# High-intensity interval training and the plasma proteome of high-fat-fed male mice

Male C57BL/6J mice on a high-fat diet (45% of calories from fat) either did treadmill high-intensity interval training in 40-minute sessions three times a week or stayed sedentary. Interval training alternates short bursts of fast running with slower recovery periods. Plasma was collected in the fed state and analysed without depletion by data-independent mass spectrometry.

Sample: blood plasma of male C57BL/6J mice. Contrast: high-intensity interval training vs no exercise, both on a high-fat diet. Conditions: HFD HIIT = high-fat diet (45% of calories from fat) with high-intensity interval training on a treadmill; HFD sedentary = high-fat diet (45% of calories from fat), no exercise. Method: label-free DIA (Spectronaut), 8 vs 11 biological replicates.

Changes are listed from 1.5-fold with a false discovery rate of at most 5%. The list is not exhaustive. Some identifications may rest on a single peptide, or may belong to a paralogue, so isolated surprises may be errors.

Of 309 proteins compared, 7 were higher and 5 lower in “HFD HIIT” than in “HFD sedentary”.

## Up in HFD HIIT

| gene | accession | factor | replicates agreeing | q |
| --- | --- | --- | --- | --- |
| Serpina1e | Q00898 | 3.7x | 8/8 | 0.03 |
| Ighv1-77 | A0A0B4J1M0 | 3.2x | 7/7 | 0.03 |
| Igkv14-100 | A0A0G2JG36 | 2.2x | 8/8 | 0.04 |
| Lifr | P42703 | 2.1x | 8/8 | 0.007 |
| C8b | Q8BH35 | 1.9x | 8/8 | 0.02 |
| Egfr | Q01279 | 1.7x | 8/8 | 0.04 |
| C8g | Q8VCG4 | 1.6x | 8/8 | 0.04 |

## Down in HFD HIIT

| gene name | protein id | factor | replicates agreeing | q |
| --- | --- | --- | --- | --- |
| Aldob | Q91Y97 | 3.8x | 8/8 | 0.009 |
| Serpina7 | P61939 | 3x | 8/8 | 0.005 |
| Ca3 | P16015 | 2.6x | 5/5 | 0.04 |
| Apoe | P08226 | 2x | 8/8 | 0.002 |
| Apob | E9Q414 | 1.5x | 8/8 | 0.01 |

Several proteins that the high-fat diet raises fall with training, including aldolase B, thyroxine-binding globulin, carbonic anhydrase 3 and apolipoprotein E. Several proteins that the diet lowers rise with training, including alpha-1-antitrypsin 1-5, the LIF receptor and complement C8 chains. Immunoglobulin variable regions differ between individual mice and are unlikely to be training effects.